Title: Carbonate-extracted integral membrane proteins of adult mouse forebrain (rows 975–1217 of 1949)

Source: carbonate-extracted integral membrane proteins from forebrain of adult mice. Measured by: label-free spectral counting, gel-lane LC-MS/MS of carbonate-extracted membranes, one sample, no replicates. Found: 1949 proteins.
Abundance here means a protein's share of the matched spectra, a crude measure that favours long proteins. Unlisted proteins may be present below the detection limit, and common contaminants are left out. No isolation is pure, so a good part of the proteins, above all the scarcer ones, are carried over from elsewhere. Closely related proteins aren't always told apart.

975. Gpx4 Phospholipid hydroperoxide glutathione peroxidase GPX4: 0.026%, known location: mitochondrion and cytoplasm
976. Slc44a2 Choline transporter-like protein 2: 0.026%, known location: cell membrane and mitochondrion
977. Rpl28 Large ribosomal subunit protein eL28: 0.026%, known location: cytoplasm
978. Ap1b1 AP-1 complex subunit beta-1: 0.026%, known location: cytoplasmic vesicle and clathrin-coated vesicle membrane
979. Tamm41 Phosphatidate cytidylyltransferase, mitochondrial: 0.026%, known location: mitochondrion
980. Cntn4 Contactin-4: 0.026%, known location: cell membrane and secreted
981. Pde1b Dual specificity calcium/calmodulin-dependent 3',5'-cyclic nucleotide phosphodiesterase 1B: 0.026%, known location: cytoplasm and cytosol
982. Nlrx1 NLR family member X1: 0.026%, known location: mitochondrion
983. Ugp2 UTP--glucose-1-phosphate uridylyltransferase: 0.026%, known location: cytoplasm
984. Gas7 Growth arrest-specific protein 7: 0.026%, known location: cytoplasm
985. Slc39a12 Zinc transporter ZIP12: 0.026%, known location: membrane
986. Slc30a9 Proton-coupled zinc antiporter SLC30A9, mitochondrial: 0.026%, known location: mitochondrion and nucleus
987. Lin7a Protein lin-7 homolog A: 0.026%, known location: cell membrane and basolateral cell membrane
988. Elmod1 ELMO domain-containing protein 1: 0.026%
989. Kif5b Kinesin-1 heavy chain: 0.026%, known location: cytoplasm and cytoskeleton
990. Septin9 Septin-9: 0.026%, known location: cytoplasm and cytoskeleton
991. Cacna1c Voltage-dependent L-type calcium channel subunit alpha-1C: 0.026%, known location: cell membrane and sarcolemma
992. Hspa4l Heat shock 70 kDa protein 4L: 0.026%, known location: cytoplasm and nucleus
993. Rftn2 Raftlin-2: 0.026%, known location: cell membrane
994. Kit Mast/stem cell growth factor receptor Kit: 0.026%, known location: cell membrane and cytoplasm
995. Hsd17b4 Peroxisomal multifunctional enzyme type 2: 0.026%, known location: peroxisome
996. Cnnm1 Metal transporter CNNM1: 0.026%, known location: cell membrane
997. Cenpv Centromere protein V: 0.026%, known location: chromosome and centromere
998. Atp6v1g2 V-type proton ATPase subunit G 2: 0.026%, known location: melanosome and cytoplasmic vesicle
999. Mrpl12 Large ribosomal subunit protein bL12m: 0.026%, known location: mitochondrion
1000. Gdpd1 Lysophospholipase D GDPD1: 0.026%, known location: cytoplasm and membrane
1001. Mlec Malectin: 0.026%, known location: endoplasmic reticulum
1002. Gpc4 Glypican-4: 0.026%, known location: cell membrane and secreted
1003. Efr3a Protein EFR3 homolog A: 0.026%, known location: cell membrane and cytoplasm
1004. M6pr Cation-dependent mannose-6-phosphate receptor: 0.026%, known location: lysosome
1005. Cd47 Leukocyte surface antigen CD47: 0.026%, known location: cell membrane
1006. Scn1a Sodium channel protein type 1 subunit alpha: 0.026%, known location: cell membrane
1007. Stim1 Stromal interaction molecule 1: 0.026%, known location: cell membrane and endoplasmic reticulum
1008. Gabra3 Gamma-aminobutyric acid receptor subunit alpha-3: 0.026%, known location: postsynaptic cell membrane and cell membrane
1009. Adgrb2 Adhesion G protein-coupled receptor B2: 0.026%, known location: cell membrane and secreted
1010. Bcap29 B-cell receptor-associated protein 29: 0.026%, known location: endoplasmic reticulum
1011. Adgrl2 Adhesion G protein-coupled receptor L2: 0.026%, known location: postsynaptic cell membrane
1012. Dpysl3 Dihydropyrimidinase-related protein 3: 0.026%, known location: cytoplasm and cell projection
1013. Crym Ketimine reductase mu-crystallin: 0.026%, known location: cytoplasm
1014. Wasf1 Actin-binding protein WASF1: 0.026%, known location: cytoplasm and cytoskeleton
1015. Tmem121b Transmembrane protein 121B: 0.026%
1016. Synj2bp Synaptojanin-2-binding protein: 0.026%, known location: mitochondrion and cytoplasm
1017. Rufy3 Protein RUFY3: 0.026%, known location: cytoplasm and endomembrane system
1018. Clmn Calmin: 0.026%, known location: membrane and cytoplasm
1019. Dynll1 Dynein light chain 1, cytoplasmic: 0.026%, known location: cytoplasm and cytoskeleton
1020. Mtfp1 Mitochondrial fission process protein 1: 0.026%, known location: mitochondrion
1021. Syngr3 Synaptogyrin-3: 0.026%, known location: cytoplasmic vesicle and secretory vesicle
1022. Psmc2 26S proteasome regulatory subunit 7: 0.026%, known location: cytoplasm
1023. Stmn1 Stathmin: 0.023%, known location: cytoplasm and cytoskeleton
1024. Ykt6 Synaptobrevin homolog YKT6: 0.023%, known location: cytoplasm and cytosol
1025. Map7d1 MAP7 domain-containing protein 1: 0.023%, known location: cytoplasm and cytoskeleton
1026. Sv2c Synaptic vesicle glycoprotein 2C: 0.023%, known location: cytoplasmic vesicle and secretory vesicle
1027. Prkca Protein kinase C alpha type: 0.023%, known location: cytoplasm and cell membrane
1028. Add2 Beta-adducin: 0.023%, known location: cytoplasm and cytoskeleton
1029. Aldh6a1 Methylmalonate-semialdehyde/malonate-semialdehyde dehydrogenase [acylating], mitochondrial: 0.023%, known location: mitochondrion
1030. Rgs7bp Regulator of G-protein signaling 7-binding protein: 0.023%, known location: nucleus and cytoplasm
1031. Micu1 Calcium uptake protein 1, mitochondrial: 0.023%, known location: mitochondrion
1032. Gjc3 Gap junction gamma-3 protein: 0.023%, known location: cell membrane and cell junction
1033. Ccdc127 Coiled-coil domain-containing protein 127: 0.023%
1034. Zmpste24 CAAX prenyl protease 1 homolog: 0.023%, known location: endoplasmic reticulum and nucleus
1035. Mlc1 Membrane protein MLC1: 0.023%, known location: membrane and cell membrane
1036. C1qbp Complement component 1 Q subcomponent-binding protein, mitochondrial: 0.023%, known location: mitochondrion and nucleus
1037. Gabrb1 Gamma-aminobutyric acid receptor subunit beta-1: 0.023%, known location: postsynaptic cell membrane and cell membrane
1038. Kif5c Kinesin heavy chain isoform 5C: 0.023%, known location: cytoplasm and cytoskeleton
1039. Tomm40l Mitochondrial import receptor subunit TOM40B: 0.023%, known location: mitochondrion
1040. Rpl27a Large ribosomal subunit protein uL15: 0.023%, known location: cytoplasm
1041. Lmbrd2 G-protein coupled receptor-associated protein LMBRD2: 0.023%, known location: cell membrane
1042. Abcg2 Broad substrate specificity ATP-binding cassette transporter ABCG2: 0.023%, known location: cell membrane and apical cell membrane
1043. Tomm22 Mitochondrial import receptor subunit TOM22 homolog: 0.023%, known location: mitochondrion
1044. Kcnq2 Potassium voltage-gated channel subfamily KQT member 2: 0.023%, known location: cell membrane
1045. Sipa1l1 Signal-induced proliferation-associated 1-like protein 1: 0.023%, known location: cytoplasm and cytoskeleton
1046. Lrrc8c Volume-regulated anion channel subunit LRRC8C: 0.023%, known location: cell membrane and endoplasmic reticulum
1047. Cryab Alpha-crystallin B chain: 0.023%, known location: cytoplasm and cytosol
1048. Cacnb3 Voltage-dependent L-type calcium channel subunit beta-3: 0.023%, known location: cytoplasm
1049. Sdr39u1 Epimerase family protein SDR39U1: 0.023%
1050. Slc9a1 Sodium/hydrogen exchanger 1: 0.023%, known location: cell membrane and basolateral cell membrane
1051. Fech Ferrochelatase, mitochondrial: 0.023%, known location: mitochondrion
1052. Ptprn Receptor-type tyrosine-protein phosphatase-like N: 0.023%, known location: membrane and cytoplasmic vesicle
1053. Tbc1d24 TBC1 domain family member 24: 0.023%, known location: cell membrane and cytoplasm
1054. Stx16 Syntaxin-16: 0.023%, known location: Golgi
1055. Slc6a3 Sodium-dependent dopamine transporter: 0.023%, known location: cell membrane and cell projection
1056. Jph3 Junctophilin-3: 0.023%, known location: cell membrane and endoplasmic reticulum
1057. Ndufa2 NADH dehydrogenase [ubiquinone] 1 alpha subcomplex subunit 2: 0.023%, known location: mitochondrion
1058. Rasal1 RasGAP-activating-like protein 1: 0.023%
1059. Lrrc4c Leucine-rich repeat-containing protein 4C: 0.023%, known location: postsynaptic cell membrane
1060. Bcan Brevican core protein: 0.023%, known location: secreted and extracellular space
1061. Rab6b Ras-related protein Rab-6B: 0.023%, known location: Golgi and endoplasmic reticulum
1062. Comt Catechol O-methyltransferase: 0.023%, known location: cytoplasm and cell membrane
1063. Hnrnpu Heterogeneous nuclear ribonucleoprotein U: 0.023%, known location: nucleus and chromosome
1064. Fahd2a Oxaloacetate tautomerase Fahd2a, mitochondrial: 0.023%, known location: mitochondrion
1065. Myadm Myeloid-associated differentiation marker: 0.023%, known location: membrane
1066. Rab23 Ras-related protein Rab-23: 0.023%, known location: cell membrane and cytoplasm
1067. Kcnb1 Potassium voltage-gated channel subfamily B member 1: 0.023%, known location: cell membrane and perikaryon
1068. Mapre2 Microtubule-associated protein RP/EB family member 2: 0.023%, known location: cytoplasm and cytoskeleton
1069. Clcn3 H(+)/Cl(-) exchange transporter 3: 0.023%, known location: cytoplasmic vesicle and secretory vesicle membrane
1070. Myh9 Myosin-9: 0.023%, known location: cytoplasm and cytoskeleton
1071. H3-3a Histone H3.3: 0.023%, known location: nucleus and chromosome
1072. Bphl Serine hydrolase BPHL: 0.023%, known location: mitochondrion
1073. Itfg1 T-cell immunomodulatory protein: 0.023%, known location: secreted and membrane
1074. Hspe1 10 kDa heat shock protein, mitochondrial: 0.023%, known location: mitochondrion
1075. Cpe Carboxypeptidase E: 0.023%, known location: cytoplasmic vesicle and secretory vesicle
1076. Rcn2 Reticulocalbin-2: 0.023%, known location: endoplasmic reticulum
1077. Vti1a Vesicle transport through interaction with t-SNAREs homolog 1A: 0.023%, known location: Golgi
1078. Pomgnt2 Protein O-linked-mannose beta-1,4-N-acetylglucosaminyltransferase 2: 0.023%, known location: endoplasmic reticulum
1079. Naxd ATP-dependent (S)-NAD(P)H-hydrate dehydratase: 0.023%, known location: mitochondrion
1080. Pdxk Pyridoxal kinase: 0.023%, known location: cytoplasm and cytosol
1081. Slc23a2 Solute carrier family 23 member 2: 0.023%, known location: cell membrane
1082. Dnaja3 DnaJ homolog subfamily A member 3, mitochondrial: 0.023%, known location: mitochondrion and cytoplasm
1083. Rmnd1 Required for meiotic nuclear division protein 1 homolog: 0.023%, known location: mitochondrion
1084. Slc22a23 Solute carrier family 22 member 23: 0.023%, known location: membrane
1085. Ptges2 Prostaglandin E synthase 2: 0.023%, known location: Golgi and nucleus
1086. Hsph1 Heat shock protein 105 kDa: 0.023%, known location: cytoplasm and nucleus
1087. Csrp1 Cysteine and glycine-rich protein 1: 0.023%, known location: nucleus
1088. Arhgap1 Rho GTPase-activating protein 1: 0.023%, known location: cytoplasm
1089. Tmx1 Thioredoxin-related transmembrane protein 1: 0.023%, known location: endoplasmic reticulum and mitochondrion
1090. Pygm Glycogen phosphorylase, muscle form: 0.023%
1091. Rpl15 Large ribosomal subunit protein eL15: 0.023%, known location: cytoplasm
1092. Tspan7 Tetraspanin-7: 0.023%, known location: membrane
1093. Dhrs1 Dehydrogenase/reductase SDR family member 1: 0.023%, known location: endoplasmic reticulum
1094. Rab8a Ras-related protein Rab-8A: 0.023%, known location: cell membrane and Golgi
1095. Acsl5 Long-chain-fatty-acid--CoA ligase 5: 0.023%, known location: mitochondrion and endoplasmic reticulum
1096. Cyb5a Cytochrome b5: 0.023%, known location: endoplasmic reticulum and microsome membrane
1097. Scarb2 Lysosome membrane protein 2: 0.023%, known location: lysosome
1098. Rp2 Protein XRP2: 0.023%, known location: cell membrane and cell projection
1099. Sec61a1 Protein transport protein Sec61 subunit alpha isoform 1: 0.023%, known location: endoplasmic reticulum
1100. Efnb1 Ephrin-B1: 0.023%, known location: cell membrane and membrane raft
1101. Akr1b1 Aldo-keto reductase family 1 member B1: 0.023%, known location: cytoplasm
1102. Mboat7 Membrane-bound acylglycerophosphatidylinositol O-acyltransferase MBOAT7: 0.023%, known location: endoplasmic reticulum
1103. Apool MICOS complex subunit Mic27: 0.023%, known location: mitochondrion
1104. Rpl6 Large ribosomal subunit protein eL6: 0.023%, known location: cytoplasm and cytosol
1105. Rasgrf2 Ras-specific guanine nucleotide-releasing factor 2: 0.023%, known location: cytoplasm and cell membrane
1106. Amigo1 Amphoterin-induced protein 1: 0.02%, known location: cell membrane and perikaryon
1107. Syngr1 Synaptogyrin-1: 0.02%, known location: cytoplasmic vesicle and secretory vesicle
1108. Timm9 Mitochondrial import inner membrane translocase subunit Tim9: 0.02%, known location: mitochondrion
1109. Pcdhgc5 Protocadherin gamma-C5: 0.02%
1110. Oat Ornithine aminotransferase, mitochondrial: 0.02%, known location: mitochondrion
1111. Cdh10 Cadherin-10: 0.02%, known location: cell membrane
1112. Actn3 Alpha-actinin-3: 0.02%
1113. Ngef Ephexin-1: 0.02%, known location: cytoplasm and membrane
1114. Hsdl1 Inactive hydroxysteroid dehydrogenase-like protein 1: 0.02%, known location: mitochondrion
1115. Kcna1 Potassium voltage-gated channel subfamily A member 1: 0.02%, known location: cell membrane and cell projection
1116. Tmem33 Transmembrane protein 33: 0.02%, known location: endoplasmic reticulum and melanosome
1117. Ak4 Adenylate kinase 4, mitochondrial: 0.02%, known location: mitochondrion
1118. Sars1 Serine--tRNA ligase, cytoplasmic: 0.02%, known location: cytoplasm and nucleus
1119. Tmem94 Transmembrane protein 94: 0.02%, known location: endoplasmic reticulum
1120. Prickle2 Prickle-like protein 2: 0.02%, known location: nucleus
1121. Timm44 Mitochondrial import inner membrane translocase subunit TIM44: 0.02%, known location: mitochondrion
1122. Eef1g Elongation factor 1-gamma: 0.02%
1123. Rpl8 Large ribosomal subunit protein uL2: 0.02%, known location: cytoplasm
1124. Rps2 Small ribosomal subunit protein uS5: 0.02%, known location: cytoplasm and nucleus
1125. Ghitm Growth hormone-inducible transmembrane protein: 0.02%, known location: mitochondrion
1126. Pon2 Serum paraoxonase/arylesterase 2: 0.02%, known location: membrane
1127. Mtx3 Metaxin: 0.02%
1128. Slc7a5 Large neutral amino acids transporter small subunit 1: 0.02%, known location: apical cell membrane and cell membrane
1129. Esyt2 Extended synaptotagmin-2: 0.02%, known location: cell membrane and endoplasmic reticulum
1130. Pebp1 Phosphatidylethanolamine-binding protein 1: 0.02%, known location: cytoplasm
1131. Napa Alpha-soluble NSF attachment protein: 0.02%, known location: cell membrane
1132. Nfs1 Cysteine desulfurase: 0.02%, known location: mitochondrion
1133. Hnrnpk Heterogeneous nuclear ribonucleoprotein K: 0.02%, known location: cytoplasm and nucleus
1134. Jam3 Junctional adhesion molecule C: 0.02%, known location: cell membrane and cell junction
1135. Actn4 Alpha-actinin-4: 0.02%, known location: nucleus and cytoplasm
1136. Crip2 Cysteine-rich protein 2: 0.02%
1137. Slc39a7 Zinc transporter SLC39A7: 0.02%, known location: endoplasmic reticulum and Golgi
1138. Rras2 Ras-related protein R-Ras2: 0.02%, known location: cell membrane and Golgi
1139. Arhgdia Rho GDP-dissociation inhibitor 1: 0.02%, known location: cytoplasm
1140. Stx7 Syntaxin-7: 0.02%, known location: early endosome membrane
1141. Rdh11 Retinol dehydrogenase 11: 0.02%, known location: endoplasmic reticulum
1142. Nme1 Nucleoside diphosphate kinase A: 0.02%, known location: cytoplasm and nucleus
1143. Pgam2 Phosphoglycerate mutase 2: 0.02%
1144. Rpl13a Large ribosomal subunit protein uL13: 0.02%, known location: cytoplasm
1145. Rpl18 Large ribosomal subunit protein eL18: 0.02%, known location: cytoplasm and cytosol
1146. Fam131b Protein FAM131B: 0.02%
1147. Pgm1 Phosphoglucomutase-1: 0.02%, known location: cytoplasm
1148. Acadl Long-chain specific acyl-CoA dehydrogenase, mitochondrial: 0.02%, known location: mitochondrion
1149. Mdga2 MAM domain-containing glycosylphosphatidylinositol anchor protein 2: 0.02%, known location: cell membrane
1150. Dtna Dystrobrevin alpha: 0.02%, known location: cytoplasm and synapse
1151. Acadsb Short/branched chain specific acyl-CoA dehydrogenase, mitochondrial: 0.02%, known location: mitochondrion
1152. Golga5 Golgin subfamily A member 5: 0.02%, known location: Golgi
1153. Kcnc3 Voltage-gated potassium channel KCNC3: 0.02%, known location: cell membrane and presynaptic cell membrane
1154. Tmed4 Transmembrane emp24 domain-containing protein 4: 0.02%, known location: endoplasmic reticulum
1155. Lyn Tyrosine-protein kinase Lyn: 0.02%, known location: cell membrane and nucleus
1156. Mpc1 Mitochondrial pyruvate carrier 1: 0.02%, known location: mitochondrion
1157. Erc2 ERC protein 2: 0.02%, known location: cytoplasm and synapse
1158. Gucy1b1 Guanylate cyclase soluble subunit beta-1: 0.02%, known location: cytoplasm
1159. Tmem38a Trimeric intracellular cation channel type A: 0.02%, known location: sarcoplasmic reticulum membrane and nucleus
1160. Prkcsh Glucosidase 2 subunit beta: 0.02%, known location: endoplasmic reticulum
1161. Gprin3 G protein-regulated inducer of neurite outgrowth 3: 0.02%
1162. Rock2 Rho-associated protein kinase 2: 0.02%, known location: cytoplasm and cell membrane
1163. Rab11fip5 Rab11 family-interacting protein 5: 0.02%, known location: cytoplasm and recycling endosome membrane
1164. Atp5mk ATP synthase F(0) complex subunit k, mitochondrial: 0.02%, known location: mitochondrion
1165. Prmt8 Protein arginine N-methyltransferase 8: 0.02%, known location: cell membrane
1166. Scn1b Sodium channel regulatory subunit beta-1: 0.02%, known location: cell membrane and perikaryon
1167. Iglon5 IgLON family member 5: 0.02%, known location: secreted
1168. Plppr3 Phospholipid phosphatase-related protein type 3: 0.02%, known location: membrane
1169. Cbr1 Carbonyl reductase [NADPH] 1: 0.02%, known location: cytoplasm
1170. Lpcat4 Lysophospholipid acyltransferase LPCAT4: 0.02%, known location: endoplasmic reticulum
1171. Gsn Gelsolin: 0.02%, known location: cytoplasm and cytoskeleton
1172. Itgb8 Integrin beta-8: 0.02%, known location: cell membrane
1173. Dgkb Diacylglycerol kinase beta: 0.02%, known location: postsynaptic cell membrane and cell membrane
1174. Nt5e 5'-nucleotidase: 0.02%, known location: cell membrane
1175. Ap3d1 AP-3 complex subunit delta-1: 0.02%, known location: cytoplasm and Golgi
1176. Astn2 Astrotactin-2: 0.02%, known location: membrane and perikaryon
1177. Fam234b Protein FAM234B: 0.02%, known location: membrane and Golgi
1178. Gprc5b G-protein coupled receptor family C group 5 member B: 0.02%, known location: cell membrane and cytoplasmic vesicle membrane
1179. Itm2b Integral membrane protein 2B: 0.02%, known location: Golgi and cell membrane
1180. Ufl1 E3 UFM1-protein ligase 1: 0.02%, known location: endoplasmic reticulum and cytoplasm
1181. Hspa1b Heat shock 70 kDa protein 1B: 0.02%, known location: cytoplasm and cytoskeleton
1182. Exoc4 Exocyst complex component 4: 0.02%, known location: midbody and midbody ring
1183. Atl3 Atlastin-3: 0.02%, known location: endoplasmic reticulum
1184. Tbl2 Transducin beta-like protein 2: 0.02%
1185. Adam10 Disintegrin and metalloproteinase domain-containing protein 10: 0.02%, known location: cell membrane and Golgi
1186. Hist2h2aa1 Histone H2A type 2-A: 0.02%, known location: nucleus and chromosome
1187. Gramd1b Protein Aster-B: 0.02%, known location: endoplasmic reticulum and cell membrane
1188. Ndufab1 Acyl carrier protein, mitochondrial: 0.02%, known location: mitochondrion
1189. Slc12a9 Solute carrier family 12 member 9: 0.02%, known location: cell membrane and lysosome
1190. Adcy3 Adenylate cyclase type 3: 0.02%, known location: cell membrane and cell projection
1191. Prdx2 Peroxiredoxin-2: 0.02%, known location: cytoplasm
1192. Ran GTP-binding nuclear protein Ran: 0.02%, known location: nucleus and cytoplasm
1193. Rrbp1 Ribosome-binding protein 1: 0.02%, known location: endoplasmic reticulum
1194. Spred1 Sprouty-related, EVH1 domain-containing protein 1: 0.02%, known location: cell membrane and membrane
1195. Ndufaf2 NADH dehydrogenase [ubiquinone] 1 alpha subcomplex assembly factor 2: 0.02%, known location: mitochondrion
1196. Gria4 Glutamate receptor 4: 0.02%, known location: cell membrane and postsynaptic cell membrane
1197. Arl6ip1 ADP-ribosylation factor-like protein 6-interacting protein 1: 0.02%, known location: endomembrane system and endoplasmic reticulum
1198. Nucb1 Nucleobindin-1: 0.02%, known location: Golgi and cytoplasm
1199. Rps18 Small ribosomal subunit protein uS13: 0.02%, known location: cytoplasm
1200. Mras Ras-related protein M-Ras: 0.02%, known location: cell membrane
1201. Lrrtm1 Leucine-rich repeat transmembrane neuronal protein 1: 0.02%, known location: cell membrane and postsynaptic cell membrane
1202. Ndufa11 NADH dehydrogenase [ubiquinone] 1 alpha subcomplex subunit 11: 0.02%, known location: mitochondrion
1203. Fmnl2 Formin-like protein 2: 0.02%
1204. Unc5a Netrin receptor UNC5A: 0.02%, known location: cell membrane and membrane raft
1205. Erlec1 Endoplasmic reticulum lectin 1: 0.02%, known location: endoplasmic reticulum
1206. Abr Active breakpoint cluster region-related protein: 0.02%, known location: cell projection and dendritic spine
1207. Synpo Synaptopodin: 0.02%, known location: cytoplasm and cytoskeleton
1208. Pip5k1c Phosphatidylinositol 4-phosphate 5-kinase type-1 gamma: 0.02%, known location: cell membrane and endomembrane system
1209. Brinp2 BMP/retinoic acid-inducible neural-specific protein 2: 0.02%, known location: secreted
1210. Trap1 Heat shock protein 75 kDa, mitochondrial: 0.02%, known location: mitochondrion
1211. Grm8 Metabotropic glutamate receptor 8: 0.02%, known location: cell membrane
1212. Vps13a Intermembrane lipid transfer protein VPS13A: 0.02%, known location: mitochondrion and endoplasmic reticulum
1213. Nlgn4l Neuroligin 4-like: 0.02%, known location: cell membrane and postsynaptic cell membrane
1214. Rhot2 Mitochondrial Rho GTPase 2: 0.02%, known location: mitochondrion
1215. Adck1 AarF domain-containing protein kinase 1: 0.02%, known location: mitochondrion
1216. Matr3 Matrin-3: 0.02%, known location: nucleus
1217. Ntrk3 NT-3 growth factor receptor: 0.02%, known location: membrane